GAS7 (Growth arrest specific 7) in Bos taurus [A0A3Q1M5P1]

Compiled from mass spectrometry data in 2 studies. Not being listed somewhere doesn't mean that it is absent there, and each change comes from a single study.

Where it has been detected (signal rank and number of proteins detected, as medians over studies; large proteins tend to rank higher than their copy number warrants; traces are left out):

  arcuate nucleus  rank 2100 of 4300 (1 study)

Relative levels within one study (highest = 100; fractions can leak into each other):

  ovarian cortex decellularized extracellular matrix 100, endometrium decellularized extracellular matrix 77, ovarian medulla decellularized extracellular matrix 76, oviduct decellularized extracellular matrix 43

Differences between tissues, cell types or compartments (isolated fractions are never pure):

  Bos taurus decellularized extracellular matrix; endometrium vs oviduct: 1.8x higher (n=10)